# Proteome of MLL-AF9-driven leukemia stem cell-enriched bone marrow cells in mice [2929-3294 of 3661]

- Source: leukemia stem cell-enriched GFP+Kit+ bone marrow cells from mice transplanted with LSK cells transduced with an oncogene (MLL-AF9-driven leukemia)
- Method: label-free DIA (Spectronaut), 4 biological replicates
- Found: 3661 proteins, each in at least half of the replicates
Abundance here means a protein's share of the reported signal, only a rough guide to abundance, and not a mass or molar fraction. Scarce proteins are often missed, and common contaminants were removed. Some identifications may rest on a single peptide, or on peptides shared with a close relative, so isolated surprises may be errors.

Serine/threonine-protein phosphatase 6 regulatory ankyrin repeat subunit A (Ankrd28): 15 ppm, found in 3 of 4; Large ribosomal subunit protein uL3m (Mrpl3): 15 ppm; Regulator of cell cycle RGCC (Rgcc): 15 ppm; TBC1 domain family member 13 (Tbc1d13): 15 ppm; Proenkephalin-A (Penk): 15 ppm; THUMP domain-containing protein 1 (Thumpd1): 15 ppm; Male-specific lethal 1 homolog (Msl1): 15 ppm; MORF4 family-associated protein 1 (Mrfap1): 15 ppm; Ubiquitin carboxyl-terminal hydrolase 19 (Usp19): 15 ppm; Transcription initiation factor TFIID subunit 10 (Taf10): 15 ppm; Bax inhibitor 1 (Tmbim6): 15 ppm; Zinc finger protein 787 (Znf787): 15 ppm; DDB1- and CUL4-associated factor 8 (Dcaf8): 15 ppm; PAN2-PAN3 deadenylation complex catalytic subunit Pan2 (Pan2): 15 ppm; Charged multivesicular body protein 6 (Chmp6): 15 ppm; Kinetochore protein NDC80 homolog (Ndc80): 15 ppm; SRSF protein kinase 1 (Srpk1): 15 ppm; RWD domain-containing protein 1 (Rwdd1): 15 ppm; Rho-related GTP-binding protein RhoC (Rhoc): 15 ppm, found in 3 of 4; U3 small nucleolar RNA-interacting protein 2 (Rrp9): 15 ppm.
Vesicle transport through interaction with t-SNAREs homolog 1B (Vti1b): 15 ppm; Ribosomal protein S6 kinase alpha-5 (Rps6ka5): 15 ppm; Ceramide transfer protein (Cert1): 15 ppm; Transmembrane 9 superfamily member 4 (Tm9sf4): 15 ppm; U5 small nuclear ribonucleoprotein TSSC4 (Tssc4): 14 ppm; Phosphatidylinositol 4,5-bisphosphate 3-kinase catalytic subunit delta isoform (Pik3cd): 14 ppm, found in 3 of 4; DNA dC->dU-editing enzyme APOBEC-3 (Apobec3): 14 ppm; Aminoacyl tRNA synthase complex-interacting multifunctional protein 2 (Aimp2): 14 ppm, found in 3 of 4; Isoaspartyl peptidase/L-asparaginase (Asrgl1): 14 ppm; [Pyruvate dehydrogenase (acetyl-transferring)] kinase isozyme 3, mitochondrial (Pdk3): 14 ppm; Leucine-rich repeat-containing protein 23 (Lrrc23): 14 ppm; Endoplasmic reticulum-Golgi intermediate compartment protein 3 (Ergic3): 14 ppm; Guanine nucleotide exchange factor VAV3 (Vav3): 14 ppm; Peptidyl-prolyl cis-trans isomerase H (Ppih): 14 ppm; Putative E3 ubiquitin-protein ligase UBR7 (Ubr7): 14 ppm; Cancer-related nucleoside-triphosphatase homolog (Ntpcr): 14 ppm; Lipid droplet-associated hydrolase (Ldah): 14 ppm; FXYD domain-containing ion transport regulator 5 (Fxyd5): 14 ppm; Carnitine O-palmitoyltransferase 2, mitochondrial (Cpt2): 14 ppm; Transcriptional repressor CTCF (Ctcf): 14 ppm.
Pre-mRNA-splicing factor 38A (Prpf38a): 14 ppm; Death-inducer obliterator 1 (Dido1): 14 ppm; AN1-type zinc finger protein 6 (Zfand6): 14 ppm; Putative uncharacterized Ig-region protein (P04219): 14 ppm; Arginine/serine-rich coiled-coil protein 2 (Rsrc2): 14 ppm; Integrator complex subunit 4 (Ints4): 14 ppm; Ribosome biogenesis protein BOP1 (Bop1): 14 ppm; Golgin subfamily A member 3 (Golga3): 14 ppm; Transcription elongation factor SPT6 (Supt6h): 14 ppm; B-cell CLL/lymphoma 7 protein family member A (Bcl7a): 14 ppm; ADP/ATP translocase 1 (Slc25a4): 14 ppm; Protein SEC13 homolog (Sec13): 14 ppm; Complement component 1 Q subcomponent-binding protein, mitochondrial (C1qbp): 14 ppm; Protein timeless homolog (Timeless): 14 ppm; Gamma-glutamylcyclotransferase (Ggct): 14 ppm; ADP-ribosylation factor GTPase-activating protein 1 (Arfgap1): 14 ppm; Phosphatidylinositol-3,5-bisphosphate 3-phosphatase MTMR6 (Mtmr6): 14 ppm; Exocyst complex component 7 (Exoc7): 14 ppm; Phospholipid-transporting ATPase IA (Atp8a1): 14 ppm; Calcium-regulated heat stable protein 1 (Carhsp1): 14 ppm.
ADP-ribosylation factor-like protein 6-interacting protein 4 (Arl6ip4): 14 ppm; Serine/threonine-protein kinase LMTK1 (Aatk): 14 ppm; NADH dehydrogenase [ubiquinone] flavoprotein 3, mitochondrial (Ndufv3): 14 ppm; Serine/threonine-protein kinase VRK2 (Vrk2): 14 ppm; Casein kinase II subunit alpha' (Csnk2a2): 14 ppm; Protein MAK16 homolog (Mak16): 14 ppm; Guanylate-binding protein 3 (Gbp3): 14 ppm; Protein CASP (Cux1): 14 ppm; SAGA-associated factor 29 (Sgf29): 14 ppm; Protein CREG1 (Creg1): 14 ppm, found in 3 of 4; THO complex subunit 5 homolog (Thoc5): 14 ppm; TP53-binding protein 1 (Tp53bp1): 14 ppm; Recombining binding protein suppressor of hairless (Rbpj): 14 ppm; Uncharacterized protein C19orf47 homolog (Q8R3Y5): 14 ppm; E3 ubiquitin-protein ligase ZFP91 (Zfp91): 14 ppm, found in 3 of 4; TRAF-type zinc finger domain-containing protein 1 (Trafd1): 14 ppm; GPALPP motifs-containing protein 1 (Gpalpp1): 14 ppm; E3 ubiquitin-protein ligase RNF25 (Rnf25): 14 ppm; Putative divalent cation/proton antiporter TMEM165 (Tmem165): 14 ppm; Properdin (Cfp): 14 ppm.
Armadillo repeat-containing protein 10 (Armc10): 14 ppm, found in 3 of 4; Signal peptide peptidase-like 2A (Sppl2a): 14 ppm; WD repeat-containing protein 44 (Wdr44): 14 ppm, found in 3 of 4; Ataxin-3 (Atxn3): 14 ppm; Pseudouridylate synthase 1 homolog (Pus1): 14 ppm; Triokinase/FMN cyclase (Tkfc): 14 ppm; Centromere/kinetochore protein zw10 homolog (Zw10): 14 ppm; Activating transcription factor 7-interacting protein 1 (Atf7ip): 14 ppm; Ubiquilin-2 (Ubqln2): 14 ppm; Bone marrow proteoglycan (Prg2): 14 ppm; Nuclear pore complex protein Nup160 (Nup160): 14 ppm; Cytochrome P450 20A1 (Cyp20a1): 13 ppm; Microtubule nucleation factor SSNA1 (Ssna1): 13 ppm; Nucleoporin SEH1 (Seh1l): 13 ppm; Protein-tyrosine kinase 2-beta (Ptk2b): 13 ppm; Ubiquitin-like protein 4A (Ubl4a): 13 ppm, found in 3 of 4; Rho guanine nucleotide exchange factor 18 (Arhgef18): 13 ppm; Receptor-type tyrosine-protein phosphatase alpha (Ptpra): 13 ppm; Retinitis pigmentosa 9 protein homolog (rp9): 13 ppm; ADP-ribose glycohydrolase OARD1 (Oard1): 13 ppm, found in 3 of 4.
Acyl-coenzyme A thioesterase 2, mitochondrial (Acot2): 13 ppm; FYVE, RhoGEF and PH domain-containing protein 3 (Fgd3): 13 ppm; DNA-directed RNA polymerase II subunit RPB9 (Polr2i): 13 ppm; Terminal uridylyltransferase 7 (Tut7): 13 ppm; ADP-ribosylation factor-like protein 1 (Arl1): 13 ppm, found in 3 of 4; Protein phosphatase 1 regulatory subunit 12C (Ppp1r12c): 13 ppm; Metastasis-associated protein MTA1 (Mta1): 13 ppm; Large ribosomal subunit protein uL1m (Mrpl1): 13 ppm; Lysozyme C-1 (Lyz1): 13 ppm; Solute carrier family 38 member 10 (Slc38a10): 13 ppm; COMM domain-containing protein 3 (Commd3): 13 ppm; Lysosomal dipeptide transporter MFSD1 (Mfsd1): 13 ppm, found in 2 of 4; Bifunctional 3'-phosphoadenosine 5'-phosphosulfate synthase 2 (Papss2): 13 ppm; 5'-AMP-activated protein kinase subunit gamma-1 (Prkag1): 13 ppm; Fructose-2,6-bisphosphatase TIGAR (Tigar): 13 ppm; NADH dehydrogenase [ubiquinone] 1 beta subcomplex subunit 1 (Ndufb1): 13 ppm; Cullin-3 (Cul3): 13 ppm; Src substrate cortactin (Cttn): 13 ppm; Diacylglycerol kinase gamma (Dgkg): 13 ppm; Pogo transposable element with ZNF domain (Pogz): 13 ppm.
GPI-anchor transamidase component GPAA1 (Gpaa1): 13 ppm; Prefoldin subunit 5 (Pfdn5): 13 ppm; Propionyl-CoA carboxylase beta chain, mitochondrial (Pccb): 13 ppm; Prostaglandin reductase-3 (Ptgr3): 13 ppm; N-acetylneuraminate lyase (Npl): 13 ppm; Isopentenyl-diphosphate Delta-isomerase 1 (Idi1): 13 ppm; Arginase-1 (Arg1): 13 ppm; DNA repair protein SWI5 homolog (Swi5): 13 ppm; AP-2 complex subunit alpha-1 (Ap2a1): 13 ppm; Probable U3 small nucleolar RNA-associated protein 11 (Utp11): 13 ppm, found in 3 of 4; H-2 class II histocompatibility antigen gamma chain (Cd74): 13 ppm; Synapse-associated protein 1 (Syap1): 13 ppm; AP-1 complex subunit sigma-1A (Ap1s1): 13 ppm; Trafficking protein particle complex subunit 11 (Trappc11): 13 ppm; BRISC and BRCA1-A complex member 2 (Babam2): 13 ppm; Mannose-P-dolichol utilization defect 1 protein (Mpdu1): 13 ppm; Tensin-3 (Tns3): 13 ppm; Rab-like protein 6 (Rabl6): 13 ppm; Mortality factor 4-like protein 1 (Morf4l1): 13 ppm, found in 3 of 4; Organic solute transporter subunit alpha (Slc51a): 13 ppm.
Nucleoporin Nup43 (Nup43): 13 ppm; Syntaxin-5 (Stx5): 13 ppm; F-box only protein 6 (Fbxo6): 12 ppm; Sentrin-specific protease 1 (Senp1): 12 ppm; Protein tyrosine phosphatase type IVA 2 (Ptp4a2/Ptp4a1): 12 ppm; Dual specificity mitogen-activated protein kinase kinase 4 (Map2k4): 12 ppm, found in 3 of 4; Outer mitochondrial transmembrane helix translocase (Atad1): 12 ppm; Bifunctional 3'-phosphoadenosine 5'-phosphosulfate synthase 1 (Papss1): 12 ppm; WASH complex subunit 2 (Washc2): 12 ppm; DENN domain-containing protein 4B (Dennd4b): 12 ppm; E3 ubiquitin-protein ligase TRIM56 (Trim56): 12 ppm; Non-homologous end-joining factor 1 (Nhej1): 12 ppm; Pyrin and HIN domain-containing protein 1 (Pyhin1): 12 ppm; Protein max (Max): 12 ppm; TBC1 domain family member 9B (Tbc1d9b): 12 ppm; Signal transducer and transcription activator 6 (Stat6): 12 ppm; Fatty acid-binding protein 5 (Fabp5): 12 ppm; General transcription factor IIE subunit 2 (Gtf2e2): 12 ppm; Bifunctional UDP-N-acetylglucosamine 2-epimerase/N-acetylmannosamine kinase (Gne): 12 ppm; Small acidic protein (Smap): 12 ppm.
Serum paraoxonase/arylesterase 2 (Pon2): 12 ppm; YY1-associated factor 2 (Yaf2): 12 ppm; Suppressor of SWI4 1 homolog (Ppan): 12 ppm; Phosphatidylserine lipase ABHD16A (Abhd16a): 12 ppm; Troponin C, skeletal muscle (Tnnc2): 12 ppm; Thioredoxin-related transmembrane protein 2 (Tmx2): 12 ppm, found in 3 of 4; ER membrane protein complex subunit 5 (Mmgt1): 12 ppm, found in 3 of 4; Neutrophil collagenase (Mmp8): 12 ppm; PH and SEC7 domain-containing protein 4 (Psd4): 12 ppm, found in 3 of 4; Nuclear pore complex protein Nup85 (Nup85): 12 ppm, found in 3 of 4; Mitochondrial-processing peptidase subunit alpha (Pmpca): 12 ppm; Ribosome biogenesis protein BRX1 homolog (Brix1): 12 ppm; Ufm1-specific protease 2 (Ufsp2): 12 ppm; Myoferlin (Myof): 12 ppm; Transcription factor AP-2-delta (Tfap2d): 12 ppm; Protein yippee-like 5 (Ypel5): 12 ppm; Kinesin-like protein KIF22 (Kif22): 12 ppm; Glucosamine-6-phosphate deaminase 2 (Gnpda2): 12 ppm; Leucine-rich repeat protein SHOC-2 (Shoc2): 12 ppm; H-2 class II histocompatibility antigen, A beta chain (H2-Ab1): 12 ppm.
Transcriptional regulator ERG (Erg): 12 ppm; Importin-4 (Ipo4): 12 ppm; Flt3-interacting zinc finger protein 1 (Fiz1): 12 ppm; Pumilio homolog 1 (Pum1): 12 ppm; WD repeat-containing protein 11 (Wdr11): 12 ppm; Protein PALS2 (Pals2): 12 ppm; Large ribosomal subunit protein uL30-like 1 (Rpl7l1): 12 ppm; Epsin-1 (Epn1): 12 ppm; NFU1 iron-sulfur cluster scaffold homolog, mitochondrial (Nfu1): 12 ppm; Protein CMSS1 (Cmss1): 12 ppm, found in 3 of 4; Importin subunit alpha-3 (Kpna4): 12 ppm; NADH-cytochrome b5 reductase 1 (Cyb5r1): 12 ppm; Pre-mRNA-splicing factor SYF2 (Syf2): 12 ppm, found in 2 of 4; Collagen alpha-1(II) chain (Col2a1): 12 ppm; Dystrophin (Dmd): 12 ppm; Cap-specific mRNA (nucleoside-2'-O-)-methyltransferase 1 (Cmtr1): 12 ppm, found in 3 of 4; Protein pelota homolog (Pelo): 12 ppm; Monocarboxylate transporter 1 (Slc16a1): 11 ppm; BET1-like protein (Bet1l): 11 ppm; N-acetyl-D-glucosamine kinase (Nagk): 11 ppm.
NEDD8 ultimate buster 1 (Nub1): 11 ppm; Deubiquitinase OTUD6B (Otud6b): 11 ppm; Carbonic anhydrase 1 (Ca1): 11 ppm; Splicing regulatory glutamine/lysine-rich protein 1 (Srek1): 11 ppm; UDP-glucuronosyltransferase 1A7 (Ugt1a7): 11 ppm; Ras-related GTP-binding protein B (Rragb/Rraga): 11 ppm; Mitogen-activated protein kinase kinase kinase kinase 1 (Map4k1): 11 ppm, found in 3 of 4; NAD-dependent protein deacetylase sirtuin-2 (Sirt2): 11 ppm; Delta-aminolevulinic acid dehydratase (Alad): 11 ppm; Small ribosomal subunit protein mS34 (Mrps34): 11 ppm, found in 3 of 4; UBX domain-containing protein 4 (Ubxn4): 11 ppm; Myosin light chain 3 (Myl3): 11 ppm, found in 3 of 4; Frataxin, mitochondrial (Fxn): 11 ppm; CUGBP Elav-like family member 1 (Celf1): 11 ppm; Protein KTI12 homolog (Kti12): 11 ppm, found in 3 of 4; Aspartyl/asparaginyl beta-hydroxylase (Asph): 11 ppm; Small ribosomal subunit protein mS35 (Mrps35): 11 ppm; Abscission/NoCut checkpoint regulator (Zfyve19): 11 ppm; Ubiquitin-associated and SH3 domain-containing protein A (Ubash3a): 11 ppm; Vesicle-associated membrane protein 4 (Vamp4): 11 ppm.
Serine/threonine-protein kinase tousled-like 1 (Tlk1): 11 ppm; E3 ubiquitin-protein ligase HUWE1 (Huwe1): 11 ppm; Probable ATP-dependent RNA helicase DDX27 (Ddx27): 11 ppm; Type II inositol 1,4,5-trisphosphate 5-phosphatase (Inpp5b): 11 ppm; Cytochrome b-c1 complex subunit 9 (Uqcr10): 11 ppm, found in 3 of 4; DNA primase large subunit (Prim2): 11 ppm; Trafficking protein particle complex subunit 9 (Trappc9): 11 ppm; DnaJ homolog subfamily C member 24 (Dnajc24): 11 ppm, found in 3 of 4; Small ribosomal subunit protein mS39 (Ptcd3): 11 ppm, found in 3 of 4; Sphingolipid delta(4)-desaturase DES1 (Degs1): 11 ppm; Aldo-keto reductase family 1 member B7 (Akr1b7): 11 ppm, found in 3 of 4; Protein unc-45 homolog A (Unc45a): 11 ppm; 2',3'-cyclic-nucleotide 3'-phosphodiesterase (Cnp): 11 ppm; Syntaxin-8 (Stx8): 11 ppm, found in 3 of 4; Centrosomal protein of 128 kDa (Cep128): 11 ppm; Phosphoribosyl pyrophosphate synthase-associated protein 1 (Prpsap1): 11 ppm, found in 3 of 4; ATPase family AAA domain-containing protein 2 (Atad2): 11 ppm; Protein lin-7 homolog C (Lin7c): 11 ppm; Carnitine O-palmitoyltransferase 1, liver isoform (Cpt1a): 11 ppm; N-acetylglucosamine-6-sulfatase (Gns): 11 ppm, found in 3 of 4.
Syntaxin-11 (Stx11): 11 ppm; Chromodomain-helicase-DNA-binding protein 5 (Chd5): 11 ppm, found in 3 of 4; WASH complex subunit 1 (Washc1): 11 ppm; RNA-binding protein 42 (Rbm42): 11 ppm; Selenoprotein F (Selenof): 11 ppm; Protein FAM162A (Fam162a): 11 ppm, found in 3 of 4; Bromodomain-containing protein 3 (Brd3): 11 ppm, found in 3 of 4; BCL2/adenovirus E1B 19 kDa protein-interacting protein 2 (Bnip2): 11 ppm; Ankyrin repeat and SOCS box protein 3 (Asb3): 11 ppm, found in 3 of 4; Sphingosine-1-phosphate lyase 1 (Sgpl1): 11 ppm; Serine/threonine-protein kinase Sgk3 (Sgk3): 11 ppm, found in 3 of 4; Importin subunit alpha-5 (Kpna1): 10 ppm; RNA polymerase II subunit A C-terminal domain phosphatase (Ctdp1): 10 ppm; EH domain-binding protein 1-like protein 1 (Ehbp1l1): 10 ppm; Costars family protein ABRACL (Abracl): 10 ppm; Apolipoprotein E (Apoe): 10 ppm; Protein PBDC1 (Pbdc1): 10 ppm; Tax1-binding protein 3 (Tax1bp3): 10 ppm; Peptidyl-prolyl cis-trans isomerase NIMA-interacting 1 (Pin1): 10 ppm; Proteasome inhibitor PI31 subunit (Psmf1): 10 ppm, found in 3 of 4.
Phosducin-like protein (Pdcl): 10 ppm; Golgi-resident adenosine 3',5'-bisphosphate 3'-phosphatase (Bpnt2): 10 ppm; La-related protein 4 (Larp4): 10 ppm, found in 3 of 4; Transformation/transcription domain-associated protein (Trrap): 10 ppm, found in 3 of 4; Protein odr-4 homolog (Odr4): 9.9 ppm; N-alpha-acetyltransferase 40 (Naa40): 9.9 ppm; CD82 antigen (Cd82): 9.9 ppm; Platelet-activating factor acetylhydrolase IB subunit alpha2 (Pafah1b2): 9.9 ppm, found in 3 of 4; FGFR1 oncogene partner 2 homolog (Fgfr1op2): 9.9 ppm; Protein Niban 1 (Niban1): 9.9 ppm; Large ribosomal subunit protein mL41 (Mrpl41): 9.8 ppm; Transmembrane protein 33 (Tmem33): 9.8 ppm; Plexin-B2 (Plxnb2): 9.8 ppm, found in 3 of 4; E3 ubiquitin-protein ligase Itchy (Itch): 9.8 ppm; Anaphase-promoting complex subunit 1 (Anapc1): 9.7 ppm, found in 3 of 4; Telomeric repeat-binding factor 2 (Terf2): 9.7 ppm; Macrophage mannose receptor 1 (Mrc1): 9.7 ppm; Bystin (Bysl): 9.7 ppm; Toll-like receptor 9 (Tlr9): 9.6 ppm, found in 2 of 4; Large ribosomal subunit protein uL29m (Mrpl47): 9.6 ppm.
Apoptosis regulator BAX (Bax): 9.6 ppm; tRNA N(3)-cytidine methyltransferase METTL6 (Mettl6): 9.6 ppm; Elongation factor G, mitochondrial (Gfm1): 9.6 ppm; Clathrin light chain B (Cltb): 9.5 ppm; Polyribonucleotide nucleotidyltransferase 1, mitochondrial (Pnpt1): 9.5 ppm, found in 3 of 4; Dephospho-CoA kinase domain-containing protein (Dcakd): 9.5 ppm, found in 3 of 4; Hydroxymethylglutaryl-CoA synthase, cytoplasmic (Hmgcs1): 9.5 ppm, found in 3 of 4; RING finger protein 214 (Rnf214): 9.4 ppm; Induced myeloid leukemia cell differentiation protein Mcl-1 homolog (Mcl1): 9.4 ppm; Protein bicaudal D homolog 2 (Bicd2): 9.4 ppm, found in 3 of 4; E3 SUMO-protein ligase PIAS1 (Pias1/Pias2): 9.4 ppm, found in 3 of 4; N-acetylneuraminate (7)9-O-acetyltransferase (Casd1): 9.4 ppm; Golgi to ER traffic protein 4 homolog (Get4): 9.4 ppm; Pre-rRNA-processing protein TSR1 homolog (Tsr1): 9.4 ppm, found in 3 of 4; Shootin-1 (Shtn1): 9.4 ppm; FAD-linked sulfhydryl oxidase ALR (Gfer): 9.4 ppm; Perilipin-2 (Plin2): 9.3 ppm, found in 3 of 4; [Pyruvate dehydrogenase (acetyl-transferring)] kinase isozyme 1, mitochondrial (Pdk1): 9.3 ppm; HCLS1-binding protein 3 (Hs1bp3): 9.3 ppm; Bifunctional coenzyme A synthase (Coasy): 9.3 ppm.
SAM domain-containing protein SAMSN-1 (Samsn1): 9.3 ppm; Guanylate-binding protein 2 (Gbp2): 9.3 ppm; Cleavage and polyadenylation specificity factor subunit 1 (Cpsf1): 9.2 ppm; Sorting nexin-4 (Snx4): 9.2 ppm; La-related protein 6 (Larp6): 9.2 ppm, found in 2 of 4; Coiled-coil domain-containing protein 86 (Ccdc86): 9.2 ppm; NADH dehydrogenase [ubiquinone] 1 alpha subcomplex subunit 7 (Ndufa7): 9.2 ppm; Cell division cycle protein 16 homolog (Cdc16): 9.2 ppm; DnaJ homolog subfamily C member 10 (Dnajc10): 9.2 ppm; V-type proton ATPase 16 kDa proteolipid subunit c (Atp6v0c): 9.2 ppm, found in 3 of 4; Heat shock 70 kDa protein 1-like (Hspa1l): 9.1 ppm; Chromodomain-helicase-DNA-binding protein 7 (Chd7): 9.1 ppm; Intermembrane lipid transfer protein VPS13C (Vps13c): 9.1 ppm; Spliceosome-associated protein CWC27 homolog (Cwc27): 9 ppm; Solute carrier family 2, facilitated glucose transporter member 3 (Slc2a3): 9 ppm, found in 3 of 4; Interferon regulatory factor 5 (Irf5): 9 ppm, found in 2 of 4; Pre-mRNA-splicing factor CWC22 homolog (Cwc22): 9 ppm; Metallothionein-1 (Mt1): 9 ppm; Vesicle transport protein GOT1B (Golt1b): 9 ppm; Small ribosomal subunit protein bS1m (Mrps28): 9 ppm, found in 2 of 4.
NAD-dependent protein deacetylase sirtuin-7 (Sirt7): 9 ppm, found in 3 of 4; E3 ubiquitin-protein ligase NEDD4 (Nedd4): 9 ppm; Citron Rho-interacting kinase (Cit): 9 ppm; Retinal rod rhodopsin-sensitive cGMP 3',5'-cyclic phosphodiesterase subunit delta (Pde6d): 8.9 ppm; Myosin-7 (Myh7): 8.9 ppm, found in 3 of 4; Receptor-type tyrosine-protein phosphatase epsilon (Ptpre): 8.9 ppm, found in 3 of 4; TNFAIP3-interacting protein 1 (Tnip1): 8.9 ppm; ATP-dependent RNA helicase DHX8 (Dhx8): 8.9 ppm; SR-related and CTD-associated factor 8 (Scaf8): 8.9 ppm; Platelet glycoprotein 4 (Cd36): 8.9 ppm, found in 3 of 4; NADH-ubiquinone oxidoreductase chain 4 (Mtnd4): 8.9 ppm; Protein kinase C iota type (Prkci): 8.8 ppm, found in 3 of 4; Transcription factor MafG (Mafg): 8.8 ppm; Carbonic anhydrase 2 (Ca2): 8.8 ppm; Dihydroorotate dehydrogenase (quinone), mitochondrial (Dhodh): 8.8 ppm; COMM domain-containing protein 10 (Commd10): 8.8 ppm; M-phase phosphoprotein 8 (Mphosph8): 8.8 ppm; Calcium/calmodulin-dependent protein kinase type 1 (Camk1): 8.7 ppm; Calsequestrin-1 (Casq1): 8.7 ppm; 28S rRNA (cytosine-C(5))-methyltransferase (Nop2): 8.7 ppm.
Peroxiredoxin-4 (Prdx4): 8.6 ppm, found in 3 of 4; Upstream stimulatory factor 1 (Usf1/Usf2): 8.6 ppm; Interferon-activable protein 205-A (Ifi205a): 8.6 ppm; TRAF3-interacting JNK-activating modulator (Traf3ip3): 8.6 ppm; Conserved oligomeric Golgi complex subunit 3 (Cog3): 8.6 ppm; ATP-dependent DNA helicase Q1 (Recql): 8.6 ppm; BAR/IMD domain-containing adapter protein 2 (Baiap2): 8.6 ppm; Cathepsin S (Ctss): 8.5 ppm; Zinc finger and BTB domain-containing protein 1 (Zbtb1): 8.5 ppm; Kinetochore protein Nuf2 (Nuf2): 8.5 ppm; Cyclin-dependent kinase 13 (Cdk13): 8.5 ppm; Bridge-like lipid transfer protein family member 3B (Bltp3b): 8.5 ppm; Probable JmjC domain-containing histone demethylation protein 2C (Jmjd1c): 8.5 ppm; DnaJ homolog subfamily B member 12 (Dnajb12): 8.5 ppm; Motile sperm domain-containing protein 2 (Mospd2): 8.4 ppm; COMM domain-containing protein 6 (Commd6): 8.4 ppm; Translation initiation factor eIF2B subunit beta (Eif2b2): 8.4 ppm; SLAM family member 5 (Cd84): 8.4 ppm; Exopolyphosphatase PRUNE1 (Prune1): 8.4 ppm; Coilin (Coil): 8.4 ppm.
Pre-mRNA-splicing factor 38B (Prpf38b): 8.4 ppm; Gamma-aminobutyric acid receptor-associated protein (Gabarap): 8.4 ppm, found in 3 of 4; Golgin subfamily A member 4 (Golga4): 8.3 ppm, found in 3 of 4; Interleukin-1 receptor antagonist protein (Il1rn): 8.3 ppm, found in 3 of 4; Proteasome assembly chaperone 3 (Psmg3): 8.3 ppm; Spermatogenesis-defective protein 39 homolog (Vipas39): 8.3 ppm, found in 3 of 4.